## Eye metabolites in adult zebrafish after antimicrobial treatment compared with controls

Adult zebrafish were exposed to an antimicrobial cocktail dissolved in autoclaved water (penicillin, streptomycin, kanamycin, ampicillin and the antifungal amphotericin B) to deplete their gut microbes. Controls were kept in autoclaved water alone. Whole eyes were analysed by HILIC LC-MS in negative ion mode.

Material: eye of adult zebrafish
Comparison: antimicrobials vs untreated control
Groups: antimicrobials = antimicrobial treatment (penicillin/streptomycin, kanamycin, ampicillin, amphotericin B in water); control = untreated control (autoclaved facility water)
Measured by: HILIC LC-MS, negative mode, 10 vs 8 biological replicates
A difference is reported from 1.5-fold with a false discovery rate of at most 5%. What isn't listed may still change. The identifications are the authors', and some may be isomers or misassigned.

Of 134 compounds compared, 1 was higher and 8 lower in “antimicrobials” than in “control”.

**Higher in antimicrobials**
N-Formylmethionine: 4.8-fold, 10/10 agree.

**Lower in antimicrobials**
Gluconic acid: 3.2-fold, 10/10 agree; 2-Methylpropanal: 3.1-fold, 10/10 agree; Sorbitol: 2.5-fold, 10/10 agree; Galactitol: 2.5-fold, 10/10 agree; Xylose: 2.3-fold, 10/10 agree; N-Acetylphenylalanine: 2.1-fold, 9/10 agree; 2-Hydroxy-4-(methylthio)butyric acid: 1.9-fold, 9/10 agree; Proline: 1.7-fold, 10/10 agree.

Most changes are decreases, among them several sugar-derived compounds: gluconic acid, xylose and the sugar alcohols sorbitol and galactitol. The two sugar alcohols are isomers and likely a single unresolved signal. N-formylmethionine rises.